Negative-ion lipids of perigonadal white adipose tissue from lean female mice

Whole perigonadal fat, the visceral depot surrounding the ovaries and uterus, was collected from chow-fed female mice. Lipids were extracted with methyl tert-butyl ether and methanol and measured by reversed-phase LC–MS in negative-ion mode. This mode covers free fatty acids, phospholipids, cardiolipins and gangliosides, not triacylglycerols.

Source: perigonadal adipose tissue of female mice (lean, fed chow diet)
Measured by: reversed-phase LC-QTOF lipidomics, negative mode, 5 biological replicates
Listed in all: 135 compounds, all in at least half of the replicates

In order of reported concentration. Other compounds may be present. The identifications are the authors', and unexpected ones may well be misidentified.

FA 18:1
FA 18:2
PC 18:0_18:2
PE 16:0_22:6
PC 16:0_18:2
PE 18:0_18:2
FA 16:1
PE 18:0_20:4
PC 18:0_18:1
PE 18:0_18:1
PC 16:0_18:1
FA 20:4
PC 18:1_18:2
PC 18:0_20:4
PE P-16:0/20:4
PE 18:1_18:2
PC 16:0_16:0
PS 38:4
CL 72:8
PE 16:0_18:2
PS 18:0_18:1
PS 40:6
FA 20:1
PE 18:1_20:4
PE 18:0_22:6
PE P-18:0/20:4
PE 16:0_20:4
PE P-16:0/22:6
PS 18:0_18:2
PE P-16:0/18:1
PC 16:0_16:1
PC 18:2_18:2
PE 18:2_18:2
FA 20:2
PE 16:0_18:1
FA 17:0
FA 20:3
PE P-18:1/20:4
PE P-16:0/22:4
PS 40:5
PC 18:0_20:3
PC 18:1_20:4
PE P-16:0/18:2
PC 16:0_18:0
PE P-18:0/22:6
PE P-18:1/18:1
PE 18:0_22:4
FA 22:5
CL 72:7
PS 38:3
FA 22:4
PC 18:2_19:0
PC 16:1_18:2
FA 17:1
PC 18:0_20:2
CL 74:11
PC 17:0_18:2
PE 18:1_18:1
PS 38:5
PE P-18:0/18:1
PC 18:0_22:6
PE 18:0_22:5
PE 18:0_20:3
PS 40:7
CL 74:10
PE 16:1_18:2
LPE 18:0
CL 70:7
LPI 18:0
PE P-18:1/22:6
CL 72:6
PC O-18:1/16:0
FA 24:1
PE 17:0_18:2
PE P-20:0/22:6
PE P-20:0/18:2
PE 16:0_16:1
PE 18:2_19:0
FA 22:1
LPE 18:1
PE 16:0_18:0
CL 70:6
LPE 16:0
CL 72:10
PE O-17:1_18:1
PE 16:1_20:4
PE 19:0_20:4
PE 17:0_20:4
FA 20:5
PS 37:2
PS 36:4
PE O-18:3_22:6
CL 74:9
LPE 18:2
LPE 22:6
CL 70:5
CL 74:8
LPI 18:1
PS P-18:0/18:2
CL 76:13
PG 18:1_18:2
LPI 20:4
LPE 20:0
PS P-18:0/20:4
PG 16:0_18:2
CL 72:9
PE O-18:1_24:4
CL 74:7
CL 76:12
CL 72:5
PG 18:0_18:1
CL 68:6
LPE 22:4
LPI 16:0
CL 70:4
CL 70:9
PG 18:2_18:2
PS P-18:0/18:1
CL 76:10
CL 68:5
LPE 22:5
CL 68:4
LPI 20:3
CL 70:8
PG 20:4_20:4
PG 16:1_18:1
CL 68:3
CL 74:6
GM3 d18:1/16:0
GM3 d18:1/22:0
GM3 d18:1/24:0
CL 66:5
GM3 d18:1/24:1
CL 66:4
GM3 d18:1/18:0

Free oleic and linoleic acid dominate, followed by PC 18:0_18:2, PE 16:0_22:6 and other polyunsaturated phospholipids. The mitochondrial cardiolipin CL 72:8, likely tetralinoleoyl, ranks among the top twenty species.